TXLNG (Taxilin gamma), Chlorocebus sabaeus [A0A0D9RQM7]

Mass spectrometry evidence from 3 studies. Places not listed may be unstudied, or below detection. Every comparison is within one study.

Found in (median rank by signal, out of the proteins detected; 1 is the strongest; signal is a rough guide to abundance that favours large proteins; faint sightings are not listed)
- Vero E6 cells (Chlorocebus sabaeus with Severe acute respiratory syndrome coronavirus 2) [no. 2000 of 5200 (2 studies, 1100 to 3000)]
- Vero E6 cells [no. 2400 of 5100 (2 studies, 1600 to 3200)]
- COS-7 cells [no. 5500 of 7900 (1 study)]